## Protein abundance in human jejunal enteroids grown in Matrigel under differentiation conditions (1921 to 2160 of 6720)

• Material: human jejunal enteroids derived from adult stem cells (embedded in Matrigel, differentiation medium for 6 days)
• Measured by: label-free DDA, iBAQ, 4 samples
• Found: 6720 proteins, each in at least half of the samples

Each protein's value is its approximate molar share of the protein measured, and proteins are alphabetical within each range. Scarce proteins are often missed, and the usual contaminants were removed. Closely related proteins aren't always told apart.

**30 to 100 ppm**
{"symbol": "ABHD16A", "description": "Phosphatidylserine lipase ABHD16A"}
{"symbol": "ACACA", "description": "Acetyl-CoA carboxylase 1"}
{"symbol": "ACOT9", "description": "Acyl-coenzyme A thioesterase 9, mitochondrial"}
{"symbol": "ACSL4", "description": "Long-chain-fatty-acid--CoA ligase 4"}
{"symbol": "ACTL6A", "description": "Actin-like protein 6A"}
{"symbol": "ADAM10", "description": "Disintegrin and metalloproteinase domain-containing protein 10"}
{"symbol": "ADRM1", "description": "Proteasomal ubiquitin receptor ADRM1"}
{"symbol": "ALG1", "description": "Chitobiosyldiphosphodolichol beta-mannosyltransferase"}
{"symbol": "AMFR", "description": "E3 ubiquitin-protein ligase AMFR"}
{"symbol": "APOBEC3C", "description": "DNA dC->dU-editing enzyme APOBEC-3C"}
{"symbol": "ARHGEF1", "description": "Rho guanine nucleotide exchange factor 1"}
{"symbol": "ARHGEF16", "description": "Rho guanine nucleotide exchange factor 16"}
{"symbol": "ARHGEF2", "description": "Rho guanine nucleotide exchange factor 2"}
{"symbol": "ARL3", "description": "ADP-ribosylation factor-like protein 3"}
{"symbol": "ARL6IP6", "description": "ADP-ribosylation factor-like protein 6-interacting protein 6"}
{"symbol": "ARMC10", "description": "Armadillo repeat-containing protein 10"}
{"symbol": "ASL", "description": "Argininosuccinate lyase"}
{"symbol": "ASPSCR1", "description": "Tether containing UBX domain for GLUT4"}
{"symbol": "ATG5", "description": "Autophagy protein 5"}
{"symbol": "ATP13A1", "description": "Endoplasmic reticulum transmembrane helix translocase"}
{"symbol": "ATP1B3", "description": "Sodium/potassium-transporting ATPase subunit beta-3"}
{"symbol": "ATP6V1E1", "description": "V-type proton ATPase subunit E 1"}
{"symbol": "AUP1", "description": "Lipid droplet-regulating VLDL assembly factor AUP1"}
{"symbol": "B2M", "description": "Beta-2-microglobulin"}
{"symbol": "BCAP31", "description": "B-cell receptor-associated protein 31"}
{"symbol": "BDH1", "description": "D-beta-hydroxybutyrate dehydrogenase, mitochondrial"}
{"symbol": "BIN1", "description": "Myc box-dependent-interacting protein 1"}
{"symbol": "BOP1", "description": "Ribosome biogenesis protein BOP1"}
{"symbol": "C11orf68", "description": "UPF0696 protein C11orf68"}
{"symbol": "CA12", "description": "Carbonic anhydrase 12"}
{"symbol": "CADM1", "description": "Cell adhesion molecule 1"}
{"symbol": "CC2D1A", "description": "Coiled-coil and C2 domain-containing protein 1A"}
{"symbol": "CCS", "description": "Copper chaperone for superoxide dismutase"}
{"symbol": "CD81", "description": "CD81 antigen"}
{"symbol": "CDC42EP1", "description": "Cdc42 effector protein 1"}
{"symbol": "CDS2", "description": "Phosphatidate cytidylyltransferase 2"}
{"symbol": "CDV3", "description": "Protein CDV3 homolog"}
{"symbol": "CEACAM5", "description": "Cell adhesion molecule CEACAM5"}
{"symbol": "CENPV", "description": "Centromere protein V"}
{"symbol": "CIAO2B", "description": "Cytosolic iron-sulfur assembly component 2B"}
{"symbol": "CLDN15", "description": "Claudin-15"}
{"symbol": "CLPTM1", "description": "Putative lipid scramblase CLPTM1"}
{"symbol": "CMTM4", "description": "CKLF-like MARVEL transmembrane domain-containing protein 4"}
{"symbol": "CNIH1", "description": "Protein cornichon homolog 1"}
{"symbol": "COPS3", "description": "COP9 signalosome complex subunit 3"}
{"symbol": "CORO1A", "description": "Coronin-1A"}
{"symbol": "COTL1", "description": "Coactosin-like protein"}
{"symbol": "CST3", "description": "Cystatin-C"}
{"symbol": "DCK", "description": "Deoxycytidine kinase"}
{"symbol": "DCTN1", "description": "Dynactin subunit 1"}
{"symbol": "DCTN3", "description": "Dynactin subunit 3"}
{"symbol": "DEGS2", "description": "Sphingolipid delta(4)-desaturase/C4-monooxygenase DES2"}
{"symbol": "DERA", "description": "Deoxyribose-phosphate aldolase"}
{"symbol": "DNM1L", "description": "Dynamin-1-like protein"}
{"symbol": "DPAGT1", "description": "UDP-N-acetylglucosamine--dolichyl-phosphate N-acetylglucosaminephosphotransferase"}
{"symbol": "DTYMK", "description": "Thymidylate kinase"}
{"symbol": "EARS2", "description": "Nondiscriminating glutamyl-tRNA synthetase EARS2, mitochondrial"}
{"symbol": "EIF2B5", "description": "Translation initiation factor eIF2B subunit epsilon"}
{"symbol": "EIF3H", "description": "Eukaryotic translation initiation factor 3 subunit H"}
{"symbol": "ELMO3", "description": "Engulfment and cell motility protein 3"}
{"symbol": "EMC2", "description": "ER membrane protein complex subunit 2"}
{"symbol": "EMC3", "description": "ER membrane protein complex subunit 3"}
{"symbol": "ENDOD1", "description": "Endonuclease domain-containing 1 protein"}
{"symbol": "ENTPD8", "description": "Ectonucleoside triphosphate diphosphohydrolase 8"}
{"symbol": "ERLIN1", "description": "Erlin-1"}
{"symbol": "EXOSC2", "description": "Exosome complex component RRP4"}
{"symbol": "FAM107B", "description": "Protein FAM107B"}
{"symbol": "FAM114A1", "description": "Protein NOXP20"}
{"symbol": "FBXO7", "description": "F-box only protein 7"}
{"symbol": "FCGRT", "description": "IgG receptor FcRn large subunit p51"}
{"symbol": "FDX1", "description": "Adrenodoxin, mitochondrial"}
{"symbol": "FNTA", "description": "Protein farnesyltransferase/geranylgeranyltransferase type-1 subunit alpha"}
{"symbol": "FUCA1", "description": "Tissue alpha-L-fucosidase"}
{"symbol": "FUT3", "description": "3-galactosyl-N-acetylglucosaminide 4-alpha-L-fucosyltransferase FUT3"}
{"symbol": "FXN", "description": "Frataxin, mitochondrial"}
{"symbol": "FXR1", "description": "RNA-binding protein FXR1"}
{"symbol": "G3BP2", "description": "Ras GTPase-activating protein-binding protein 2"}
{"symbol": "GAMT", "description": "Guanidinoacetate N-methyltransferase"}
{"symbol": "GDI1", "description": "Rab GDP dissociation inhibitor alpha"}
{"symbol": "GFM1", "description": "Elongation factor G, mitochondrial"}
{"symbol": "GGT6", "description": "Glutathione hydrolase 6"}
{"symbol": "GHITM", "description": "Growth hormone-inducible transmembrane protein"}
{"symbol": "GIPC2", "description": "PDZ domain-containing protein GIPC2"}
{"symbol": "GLG1", "description": "Golgi apparatus protein 1"}
{"symbol": "GLS", "description": "Glutaminase kidney isoform, mitochondrial"}
{"symbol": "GNPAT", "description": "Dihydroxyacetone phosphate acyltransferase"}
{"symbol": "GOLM1", "description": "Golgi membrane protein 1"}
{"symbol": "GOSR1", "description": "Golgi SNAP receptor complex member 1"}
{"symbol": "Gphn", "description": "Gephyrin"}
{"symbol": "GSPT1", "description": "Eukaryotic peptide chain release factor GTP-binding subunit ERF3A"}
{"symbol": "GSTT1", "description": "Glutathione S-transferase theta-1"}
{"symbol": "GTF2H4", "description": "General transcription factor IIH subunit 4"}
{"symbol": "GUSB", "description": "Beta-glucuronidase"}
{"symbol": "GYS1", "description": "Glycogen [starch] synthase, muscle"}
{"symbol": "HCCS", "description": "Holocytochrome c-type synthase"}
{"symbol": "HCFC1", "description": "Host cell factor 1"}
{"symbol": "HDAC1", "description": "Histone deacetylase 1"}
{"symbol": "IMPA1", "description": "Inositol monophosphatase 1"}
{"symbol": "IMPA2", "description": "Inositol monophosphatase 2"}
{"symbol": "ISOC2", "description": "Isochorismatase domain-containing protein 2"}
{"symbol": "KDSR", "description": "3-ketodihydrosphingosine reductase"}
{"symbol": "KLK10", "description": "Kallikrein-10"}
{"symbol": "KPNA2", "description": "Importin subunit alpha-1"}
{"symbol": "KPNA3", "description": "Importin subunit alpha-4"}
{"symbol": "LEMD2", "description": "LEM domain-containing protein 2"}
{"symbol": "Lgalsl", "description": "Galectin-related protein"}
{"symbol": "LIMA1", "description": "LIM domain and actin-binding protein 1"}
{"symbol": "LYN", "description": "Tyrosine-protein kinase Lyn"}
{"symbol": "M6PR", "description": "Cation-dependent mannose-6-phosphate receptor"}
{"symbol": "MAB21L4", "description": "Protein mab-21-like 4"}
{"symbol": "MCAT", "description": "Malonyl-CoA-acyl carrier protein transacylase, mitochondrial"}
{"symbol": "ME1", "description": "NADP-dependent malic enzyme"}
{"symbol": "MGMT", "description": "Methylated-DNA--protein-cysteine methyltransferase"}
{"symbol": "MIEN1", "description": "Migration and invasion enhancer 1"}
{"symbol": "MIPEP", "description": "Mitochondrial intermediate peptidase"}
{"symbol": "MIX23", "description": "Protein MIX23"}
{"symbol": "MMUT", "description": "Methylmalonyl-CoA mutase, mitochondrial"}
{"symbol": "MPC2", "description": "Mitochondrial pyruvate carrier 2"}
{"symbol": "MPV17", "description": "Mitochondrial inner membrane protein Mpv17"}
{"symbol": "MRPL14", "description": "Large ribosomal subunit protein uL14m"}
{"symbol": "MRPL21", "description": "Large ribosomal subunit protein bL21m"}
{"symbol": "MRPL37", "description": "Large ribosomal subunit protein mL37"}
{"symbol": "MRPS10", "description": "Small ribosomal subunit protein uS10m"}
{"symbol": "MRPS14", "description": "Small ribosomal subunit protein uS14m"}
{"symbol": "MRPS18A", "description": "Large ribosomal subunit protein mL66"}
{"symbol": "MRPS23", "description": "Small ribosomal subunit protein mS23"}
{"symbol": "MRTO4", "description": "mRNA turnover protein 4 homolog"}
{"symbol": "MST1R", "description": "Macrophage-stimulating protein receptor"}
{"symbol": "MT-ND2", "description": "NADH-ubiquinone oxidoreductase chain 2"}
{"symbol": "MT-ND5", "description": "NADH-ubiquinone oxidoreductase chain 5"}
{"symbol": "MTA2", "description": "Metastasis-associated protein MTA2"}
{"symbol": "MYO6", "description": "Unconventional myosin-VI"}
{"symbol": "NAA15", "description": "N-alpha-acetyltransferase 15, NatA auxiliary subunit"}
{"symbol": "NAA30", "description": "N-alpha-acetyltransferase 30"}
{"symbol": "NAGA", "description": "Alpha-N-acetylgalactosaminidase"}
{"symbol": "NDUFAF2", "description": "NADH dehydrogenase [ubiquinone] 1 alpha subcomplex assembly factor 2"}
{"symbol": "NIPA1", "description": "Magnesium transporter NIPA1"}
{"symbol": "NIPSNAP3A", "description": "Protein NipSnap homolog 3A"}
{"symbol": "NOC4L", "description": "Nucleolar complex protein 4 homolog"}
{"symbol": "NOP2", "description": "28S rRNA (cytosine(4447)-C(5))-methyltransferase"}
{"symbol": "NT5C2", "description": "Cytosolic purine 5'-nucleotidase"}
{"symbol": "NUDCD2", "description": "NudC domain-containing protein 2"}
{"symbol": "NUDT2", "description": "Bis(5'-nucleosyl)-tetraphosphatase [asymmetrical]"}
{"symbol": "Nudt3", "description": "Diphosphoinositol polyphosphate phosphohydrolase 1"}
{"symbol": "NUDT8", "description": "Mitochondrial coenzyme A diphosphatase NUDT8"}
{"symbol": "NUMA1", "description": "Nuclear mitotic apparatus protein 1"}
{"symbol": "OARD1", "description": "ADP-ribose glycohydrolase OARD1"}
{"symbol": "OSBP", "description": "Oxysterol-binding protein 1"}
{"symbol": "OXA1L", "description": "Mitochondrial inner membrane protein OXA1L"}
{"symbol": "OXCT1", "description": "Succinyl-CoA:3-ketoacid coenzyme A transferase 1, mitochondrial"}
{"symbol": "PAAF1", "description": "Proteasomal ATPase-associated factor 1"}
{"symbol": "PABPC4", "description": "Polyadenylate-binding protein 4"}
{"symbol": "PARP4", "description": "Protein mono-ADP-ribosyltransferase PARP4"}
{"symbol": "PCYT2", "description": "Ethanolamine-phosphate cytidylyltransferase"}
{"symbol": "PDCD4", "description": "Programmed cell death protein 4"}
{"symbol": "PDLIM5", "description": "PDZ and LIM domain protein 5"}
{"symbol": "PIN1", "description": "Peptidyl-prolyl cis-trans isomerase NIMA-interacting 1"}
{"symbol": "PITPNB", "description": "Phosphatidylinositol transfer protein beta isoform"}
{"symbol": "Pkp1", "description": "Plakophilin-1"}
{"symbol": "PLBD2", "description": "Putative phospholipase B-like 2"}
{"symbol": "PLSCR1", "description": "Phospholipid scramblase 1"}
{"symbol": "PML", "description": "Protein PML"}
{"symbol": "POLD1", "description": "DNA polymerase delta catalytic subunit"}
{"symbol": "POLD4", "description": "DNA polymerase delta subunit 4"}
{"symbol": "POLE3", "description": "DNA polymerase epsilon subunit 3"}
{"symbol": "PPID", "description": "Peptidyl-prolyl cis-trans isomerase D"}
{"symbol": "PPOX", "description": "Protoporphyrinogen oxidase"}
{"symbol": "PPP1R8", "description": "Nuclear inhibitor of protein phosphatase 1"}
{"symbol": "Ppp3r1", "description": "Calcineurin subunit B type 1"}
{"symbol": "PRKAA1", "description": "5'-AMP-activated protein kinase catalytic subunit alpha-1"}
{"symbol": "PSMG1", "description": "Proteasome assembly chaperone 1"}
{"symbol": "PTRH2", "description": "Peptidyl-tRNA hydrolase 2, mitochondrial"}
{"symbol": "PXN", "description": "Paxillin"}
{"symbol": "RAVER1", "description": "Ribonucleoprotein PTB-binding 1"}
{"symbol": "RBM42", "description": "RNA-binding protein 42"}
{"symbol": "RDH14", "description": "Retinol dehydrogenase 14"}
{"symbol": "RETREG2", "description": "Reticulophagy regulator 2"}
{"symbol": "RFC4", "description": "Replication factor C subunit 4"}
{"symbol": "RIC8A", "description": "Chaperone Ric-8A"}
{"symbol": "RIN1", "description": "Ras and Rab interactor 1"}
{"symbol": "RIOX1", "description": "Ribosomal oxygenase 1"}
{"symbol": "RMDN3", "description": "Regulator of microtubule dynamics protein 3"}
{"symbol": "RNASET2", "description": "Ribonuclease T2"}
{"symbol": "Rps29", "description": "Small ribosomal subunit protein uS14"}
{"symbol": "RRP1", "description": "Ribosomal RNA processing protein 1 homolog A"}
{"symbol": "RRS1", "description": "Ribosome biogenesis regulatory protein homolog"}
{"symbol": "RTCA", "description": "RNA 3'-terminal phosphate cyclase"}
{"symbol": "SACM1L", "description": "Phosphatidylinositol-3-phosphatase SAC1"}
{"symbol": "SCAMP3", "description": "Secretory carrier-associated membrane protein 3"}
{"symbol": "SCCPDH", "description": "Saccharopine dehydrogenase-like oxidoreductase"}
{"symbol": "SCFD1", "description": "Sec1 family domain-containing protein 1"}
{"symbol": "SCPEP1", "description": "Retinoid-inducible serine carboxypeptidase"}
{"symbol": "SCRN1", "description": "Secernin-1"}
{"symbol": "SDHC", "description": "Succinate dehydrogenase cytochrome b560 subunit, mitochondrial"}
{"symbol": "SELENOH", "description": "Selenoprotein H"}
{"symbol": "SGTA", "description": "Small glutamine-rich tetratricopeptide repeat-containing protein alpha"}
{"symbol": "SH3GLB1", "description": "Endophilin-B1"}
{"symbol": "SH3GLB2", "description": "Endophilin-B2"}
{"symbol": "SIAE", "description": "Sialate O-acetylesterase"}
{"symbol": "SLC27A4", "description": "Long-chain fatty acid transport protein 4"}
{"symbol": "SMAP", "description": "Small acidic protein"}
{"symbol": "SNTB1", "description": "Beta-1-syntrophin"}
{"symbol": "SNX18", "description": "Sorting nexin-18"}
{"symbol": "SPTLC1", "description": "Serine palmitoyltransferase 1"}
{"symbol": "SRP54", "description": "Signal recognition particle subunit SRP54"}
{"symbol": "ST14", "description": "Suppressor of tumorigenicity 14 protein"}
{"symbol": "STK26", "description": "Serine/threonine-protein kinase 26"}
{"symbol": "STXBP2", "description": "Syntaxin-binding protein 2"}
{"symbol": "SYS1", "description": "Protein SYS1 homolog"}
{"symbol": "TBC1D14", "description": "TBC1 domain family member 14"}
{"symbol": "TBC1D17", "description": "TBC1 domain family member 17"}
{"symbol": "TBL1XR1", "description": "F-box-like/WD repeat-containing protein TBL1XR1"}
{"symbol": "TBL2", "description": "Transducin beta-like protein 2"}
{"symbol": "TBRG4", "description": "FAST kinase domain-containing protein 4"}
{"symbol": "TDRKH", "description": "Tudor and KH domain-containing protein"}
{"symbol": "TFF3", "description": "Trefoil factor 3"}
{"symbol": "THUMPD1", "description": "THUMP domain-containing protein 1"}
{"symbol": "TIMM9", "description": "Mitochondrial import inner membrane translocase subunit Tim9"}
{"symbol": "TM9SF4", "description": "Transmembrane 9 superfamily member 4"}
{"symbol": "Tmem147", "description": "BOS complex subunit TMEM147"}
{"symbol": "TMEM45B", "description": "Transmembrane protein 45B"}
{"symbol": "TNIK", "description": "TRAF2 and NCK-interacting protein kinase"}
{"symbol": "TOR1AIP1", "description": "Torsin-1A-interacting protein 1"}
{"symbol": "TPPP3", "description": "Tubulin polymerization-promoting protein family member 3"}
{"symbol": "TRADD", "description": "Tumor necrosis factor receptor type 1-associated DEATH domain protein"}
{"symbol": "TRMT10C", "description": "tRNA methyltransferase 10 homolog C"}
{"symbol": "TTC19", "description": "Tetratricopeptide repeat protein 19, mitochondrial"}
{"symbol": "UBA3", "description": "NEDD8-activating enzyme E1 catalytic subunit"}
{"symbol": "Ube2e1", "description": "Ubiquitin-conjugating enzyme E2 E1"}
{"symbol": "UBQLN4", "description": "Ubiquilin-4"}
{"symbol": "UBR4", "description": "E3 ubiquitin-protein ligase UBR4"}
{"symbol": "UGT8", "description": "2-hydroxyacylsphingosine 1-beta-galactosyltransferase"}
{"symbol": "URM1", "description": "Ubiquitin-related modifier 1"}
{"symbol": "VBP1", "description": "Prefoldin subunit 3"}
{"symbol": "VPS25", "description": "Vacuolar protein-sorting-associated protein 25"}
{"symbol": "YDJC", "description": "Carbohydrate deacetylase"}
{"symbol": "YIF1A", "description": "Protein YIF1A"}
{"symbol": "YIPF3", "description": "Protein YIPF3"}
{"symbol": "ZNF207", "description": "BUB3-interacting and GLEBS motif-containing protein ZNF207"}
{"symbol": "ZNF706", "description": "Zinc finger protein 706"}